Synaptic vesicle fraction compared with synaptosomes from rat brain (1 to 444 of 889)

Purified synaptic vesicles were compared with the synaptosome (P2') fraction from which they were isolated, both from rat whole brain. Proteins enriched in the vesicle fraction are candidate vesicle residents, while those depleted belong to other compartments of the nerve terminal such as mitochondria, the plasma membrane or the postsynaptic density. Because the two are different subcellular fractions, fold changes reflect purification and not a change in expression.

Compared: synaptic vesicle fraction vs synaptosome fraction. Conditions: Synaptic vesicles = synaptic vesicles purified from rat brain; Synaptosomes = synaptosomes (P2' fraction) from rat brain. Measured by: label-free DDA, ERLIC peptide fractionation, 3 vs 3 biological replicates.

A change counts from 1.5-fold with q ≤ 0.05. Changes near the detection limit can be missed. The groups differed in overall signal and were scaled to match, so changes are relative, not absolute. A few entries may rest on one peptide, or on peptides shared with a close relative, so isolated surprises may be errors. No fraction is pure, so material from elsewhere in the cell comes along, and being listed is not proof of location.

Of 1359 proteins tested, 439 were higher and 450 lower in “Synaptic vesicles” than in “Synaptosomes”.

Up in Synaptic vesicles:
Sv2c: 47-fold
Wdfy1: 42-fold
Syngr3: 39-fold
Stx16: 37-fold
Apip: 36-fold
Ctnnal1: 34-fold
Slc18a2: 33-fold
Trappc12: 33-fold
Scamp5: 33-fold
Slc35g2: 32-fold
Slc5a7: 30-fold
Snap29: 30-fold
Tmem9: 28-fold
Napepld: 27-fold
Ptpn9: 26-fold
Dnajc13: 26-fold
Slc6a17: 26-fold
Rab27b: 24-fold
Atp6v0d1: 24-fold
Hdac11: 23-fold
Rab33a: 23-fold
Slc32a1: 23-fold
Slc17a6: 23-fold
Slc6a7: 22-fold
Rab5a: 22-fold
Sv2b: 21-fold
Rasal1: 21-fold
Syp: 21-fold
Scamp1: 21-fold
Slc30a3: 21-fold
Sv2a: 20-fold
Slc7a14: 20-fold
Lmbrd2: 20-fold
Ap1b1: 19-fold
Ptgds: 19-fold
Iglon5: 19-fold
Ap2b1: 18-fold
Nipal3: 18-fold
Atg9a: 18-fold
Atp6ap2: 18-fold
Syt2: 18-fold
Slc17a7: 17-fold
Aak1: 17-fold
Trappc5: 16-fold
Atp6v0a1: 16-fold
Dnajc5: 16-fold
Tprg1l: 16-fold
Purg: 16-fold
Tecpr1: 16-fold
Syngr1: 15-fold
Synpr: 15-fold
Vamp1: 15-fold
Tmem9b: 15-fold
Ap2m1: 15-fold
Ica1: 15-fold
Atp8a1: 15-fold
Ap2a1: 15-fold
Trappc6b: 15-fold
Trappc10: 15-fold
Pik3c3: 15-fold
RGD1305455: 14-fold
Tmem163: 14-fold
Trappc11: 14-fold
Tmem30a: 14-fold
Syt9: 14-fold
Syt1: 14-fold
Vamp7: 13-fold
Ttc9b: 13-fold
Ap2a2: 13-fold
Hexa: 13-fold
Ap2s1: 13-fold
Syt5: 13-fold
Tmem245: 12-fold
Slc7a4: 12-fold
Syt17: 12-fold
Syn1: 12-fold
Bace1: 12-fold
Smarcad1: 12-fold
Trappc8: 12-fold
Edil3: 12-fold
Vat1: 12-fold
Lmod3: 12-fold
Snap47: 12-fold
Fgfr1: 11-fold
Atp2c1: 11-fold
M6pr: 11-fold
Ass1: 11-fold
Rab5b: 11-fold
Atp6ap1: 11-fold
Atp8a2: 11-fold
LOC100910852: 11-fold
Slc9a7: 11-fold
Ndel1: 9.9-fold
Syt12: 9.8-fold
Daglb: 9.8-fold
Stx12: 9.8-fold
Trappc2l: 9.5-fold
Ptprr: 9.4-fold
Tmem243: 9.4-fold
Rab5c: 9.3-fold
Inpp5j: 9.2-fold
Scamp4: 9.1-fold
Rab4b: 9.1-fold
Atp6v1a: 9.1-fold
Rab4a: 8.9-fold
Trappc3: 8.9-fold
Rab30: 8.8-fold
Rab12: 8.8-fold
Vcan: 8.8-fold
Ggt7: 8.8-fold
Rab37: 8.8-fold
Serinc1: 8.8-fold
Wdr7: 8.8-fold
Atp6v1c1: 8.4-fold
Numbl: 8.4-fold
Paics: 8.4-fold
Arl8a: 8.3-fold
Ptprn2: 8.2-fold
Rpl39: 8.2-fold
Rab33b: 8.1-fold
Vamp2: 8.1-fold
Rab14: 8.1-fold
Plekha1: 8-fold
Rab39a: 8-fold
Clcn4: 7.9-fold
Pla2g6: 7.9-fold
Rab3c: 7.9-fold
Trappc1: 7.7-fold
Rab6b: 7.7-fold
Atp6v1f: 7.7-fold
Rab15: 7.7-fold
Rab6a: 7.7-fold
Pld3: 7.7-fold
Slc22a17: 7.6-fold
Rab27a: 7.6-fold
Cd34: 7.4-fold
Rab8a: 7.3-fold
Atp6v1d: 7.3-fold
Rab8b: 7.3-fold
Mblac2: 7.3-fold
Rab10: 7.2-fold
Rph3a: 7.2-fold
Tmem63c: 7.1-fold
Rab1A: 7.1-fold
Ptgfrn: 7.1-fold
Commd7: 7-fold
Sat2: 7-fold
Pik3r4: 7-fold
Glul: 7-fold
Svop: 6.9-fold
LOC100363782: 6.9-fold
Pi4k2a: 6.9-fold
Rpl15: 6.9-fold
2900026A02Rik: 6.7-fold
Atp6v1b2: 6.6-fold
Trappc9: 6.6-fold
Arl8b: 6.6-fold
Cystm1: 6.6-fold
Apoe: 6.6-fold
Atp6v1h: 6.6-fold
Trappc4: 6.5-fold
Rab3b: 6.4-fold
Rab11b: 6.4-fold
Atp6v1g2: 6.3-fold
Becn1: 6.3-fold
Clec2l: 6.3-fold
Rab3a: 6.3-fold
Prkce: 6.2-fold
Sytl4: 6.2-fold
Tspan2: 6.2-fold
Vti1a: 6.2-fold
Rab35: 6-fold
Rab2b: 6-fold
Cmtm4: 5.8-fold
Slc9a6: 5.7-fold
Fnbp1l: 5.6-fold
Ddhd1: 5.6-fold
Ptprn: 5.5-fold
Rpl17: 5.5-fold
Cpne4: 5.4-fold
Tmcc2: 5.4-fold
Hras: 5.3-fold
Atp6v1e1: 5.3-fold
Mfsd4: 5.2-fold
Enpp5: 5.2-fold
Csnk1g3: 5.2-fold
Cct7: 5.2-fold
Sema4f: 5.1-fold
Pick1: 5.1-fold
Bcas1: 5.1-fold
Stx7: 5.1-fold
Npdc1: 5.1-fold
Rab7a: 5-fold
Tf: 5-fold
Tldc1: 5-fold
Shisa4: 5-fold
Nras: 4.9-fold
Clcn6: 4.9-fold
Ccdc85a: 4.8-fold
Prkcb: 4.8-fold
Cdk17: 4.8-fold
Prkca: 4.7-fold
Brsk2: 4.6-fold
Pip4p1: 4.6-fold
Maco1: 4.6-fold
Slc2a13: 4.6-fold
Cdk16: 4.5-fold

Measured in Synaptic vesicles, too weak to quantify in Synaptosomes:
Slc17a8: 3/3 replicates
Henmt1: 3/3 replicates
Mfsd6: 3/3 replicates
Plekha7: 3/3 replicates
Trappc13: 3/3 replicates
Grpr: 3/3 replicates
D3ZHG7, Protein Sept14: 3/3 replicates
Slc36a3: 3/3 replicates
Tmem74b: 3/3 replicates
Pcyt1b: 3/3 replicates
Vwa5b1: 3/3 replicates
Cpne3: 3/3 replicates
Arfip1: 3/3 replicates
Gdpd5: 3/3 replicates
Agt: 3/3 replicates
Fbln7: 3/3 replicates
Pnma2: 3/3 replicates
Atp9b: 3/3 replicates
Trappc2: 3/3 replicates
Slc10a4: 3/3 replicates
Ccdc13: 3/3 replicates
Necap2: 3/3 replicates
Serinc5: 3/3 replicates
Ldah: 3/3 replicates
Cmya5: 3/3 replicates
Dbh: 3/3 replicates
Arpc1b: 3/3 replicates
Cacfd1: 3/3 replicates
Abca3: 3/3 replicates
Olr522: 3/3 replicates

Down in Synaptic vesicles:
Atp5f1a: 390-fold
Atp5f1c: 370-fold
Pdha1: 200-fold
Hk1: 190-fold
Cox7c: 140-fold
Dld: 120-fold
Mdh2: 120-fold
Hspa4: 89-fold
Dlat: 88-fold
Fh: 78-fold
Clta: 70-fold
Tubb5: 66-fold
Ppp2r1a: 65-fold
Gbas: 64-fold
Mtch2: 59-fold
Dlg4: 58-fold
Cs: 57-fold
Got2: 51-fold
Gnas: 48-fold
Snap91: 47-fold
P56571, ES1 protein homolog, mitochondrial: 45-fold
Tomm70: 44-fold
Cltc: 43-fold
Prdx6: 43-fold
Vdac2: 41-fold
Gria4: 38-fold
Ak1: 38-fold
Dlg2: 38-fold
Phb1: 36-fold
Stip1: 36-fold
Sh3gl1: 34-fold
Mapk3: 33-fold
Snca: 31-fold
Hsp90aa1: 31-fold
LOC679794: 31-fold
Vdac1: 29-fold
Sncb: 29-fold
Eno2: 29-fold
Sh3gl2: 29-fold
Pgk1: 28-fold
Tubb3: 28-fold
Maoa: 28-fold
Cct8: 28-fold
Pacsin1: 28-fold
Sptan1: 26-fold
Dpysl3: 26-fold
Ube2d3: 25-fold
Stmn1: 25-fold
Sptb: 24-fold
Pgam1: 24-fold
Idh3g: 24-fold
Vdac3: 24-fold
Mdh1: 24-fold
Fkbp1a: 23-fold
Idh3B: 23-fold
Uchl1: 21-fold
Anks1b: 21-fold
Fscn1: 21-fold
Anp32a: 20-fold
Park7: 20-fold
Tpi1: 20-fold
Pacsin2: 19-fold
Slc1a3: 19-fold
Cadps: 18-fold
Ndrg2: 18-fold
Dpysl2: 18-fold
Cend1: 17-fold
Mapk1: 17-fold
Sod2: 17-fold
Ank3: 17-fold
Gda: 16-fold
Crmp1: 16-fold
Got1: 16-fold
Gdi1: 16-fold
Fabp7: 15-fold
Dlg1: 15-fold
Gsta3: 15-fold
Gdi2: 15-fold
Mrps36: 14-fold
Ckb: 14-fold
Rgs17: 13-fold
Unc13a: 13-fold
LOC102556337: 13-fold
Pcsk1n: 13-fold
Eno1: 13-fold
Phyhip: 13-fold
Prkar2a: 13-fold
Ppp3r1: 13-fold
Phyhipl: 13-fold
Ahcyl2: 13-fold
Ppp2ca: 12-fold
Sod1: 12-fold
Ppia: 12-fold
Actg1: 12-fold
Chmp4b: 12-fold
Hint1: 12-fold
Ppp2cb: 12-fold
Mapre2: 11-fold
Cfl1: 11-fold
Ank2: 11-fold
Cyb5b: 11-fold
Map1a: 10-fold
Actc1: 10-fold
Fabp5: 10-fold
Gja1: 10-fold
Calm1: 9.8-fold
Pacs1: 9.8-fold
Scn2a: 9.7-fold
Dynll2: 9.6-fold
Pcbp2: 9.5-fold
Cct2: 9.5-fold
Unc13c: 9.4-fold
Vcp: 9.4-fold
Mapre1: 9.3-fold
RGD1310127: 9.3-fold
Pkm: 9.2-fold
Flot2: 9.2-fold
Cfl2: 9.2-fold
Crip2: 9.2-fold
Slc38a3: 9.1-fold
Actr1b: 9.1-fold
Slc12a5: 9-fold
Phactr1: 8.9-fold
Actr1a: 8.9-fold
Mff: 8.8-fold
Amph: 8.7-fold
Phf24: 8.7-fold
Cadps2: 8.6-fold
Plcb1: 8.6-fold
Gstm1: 8.5-fold
Cplx2: 8.5-fold
Prdx2: 8.5-fold
Vps52: 8.5-fold
Tubb4b: 8.4-fold
Pebp1: 8.3-fold
Cst3: 8.3-fold
Ogdh: 8.2-fold
Eef2: 8-fold
Tubb2a: 7.9-fold
Akap5: 7.8-fold
Tubb2b: 7.8-fold
Dynll1: 7.8-fold
Ctnna1: 7.7-fold
Slc1a2: 7.7-fold
Gstm7: 7.4-fold
Septin9: 7.3-fold
Slc6a1: 7.2-fold
Ppp2r1b: 7.2-fold
Pfn1: 7-fold
Ctnnb1: 7-fold
Gabbr1: 7-fold
Map2k1: 7-fold
Soga3: 6.9-fold
Hsp90b1: 6.9-fold
Ywhae: 6.9-fold
Ywhaq: 6.7-fold
Lancl1: 6.6-fold
Dpysl5: 6.6-fold
Pitpna: 6.6-fold
Hsp90ab1: 6.6-fold
Skp1: 6.5-fold
Tuba4a: 6.5-fold
Glud1: 6.5-fold
Dclk2: 6.5-fold
Slc6a11: 6.4-fold
Prkar2b: 6.3-fold
Tubb4a: 6.3-fold
Grb2: 6.2-fold
Clip2: 6.2-fold
Kif5a: 6.2-fold
Scn1a: 6.2-fold
Ywhab: 6.1-fold
Dbi: 6.1-fold
Rheb: 6-fold
Pi4ka: 6-fold
Slc4a10: 6-fold
Tuba1a: 6-fold
Coro2b: 5.9-fold
Gpi: 5.9-fold
Ank1: 5.9-fold
Psmb5: 5.8-fold
Ap3b2: 5.8-fold
Mpp3: 5.7-fold
Hspa12a: 5.7-fold
Scai: 5.7-fold
Bsn: 5.6-fold
Ppp3ca: 5.6-fold
Ywhaz: 5.6-fold
Adcy5: 5.6-fold
Slc6a9: 5.6-fold
Rock2: 5.5-fold
Hspa8: 5.5-fold
Rgs7: 5.5-fold
Slc2a1: 5.5-fold
Napb: 5.5-fold
Ppib: 5.4-fold
Clasp1: 5.4-fold
Dstn: 5.4-fold
Vps29: 5.3-fold
Gria2: 5.3-fold
Pcbp4: 5.3-fold
Gsta4: 5.3-fold
Tkt: 5.3-fold
Dnaja4: 5.3-fold
Ctnna2: 5.2-fold
Slc12a6: 5.2-fold
Prdx1l1: 5.2-fold

Vesicular neurotransmitter transporters for GABA (VGAT), glutamate (VGLUT2, with VGLUT3 detected only in vesicles), monoamines (VMAT2) and the choline transporter ChT1 are strongly enriched, along with SV2B/SV2C, synaptogyrin-3, SCAMP5, Rab27B and the V-ATPase d1 subunit. Mitochondrial enzymes (ATP synthase, pyruvate dehydrogenase, citrate synthase, TCA cycle enzymes) and postsynaptic scaffolds and receptors (PSD-95, Dlg2, GluA4) are strongly depleted, as are clathrin and AP180, which are shed from vesicles after endocytosis. Very large ratios arise because many terminal proteins fall to near-undetectable levels in the purified vesicles.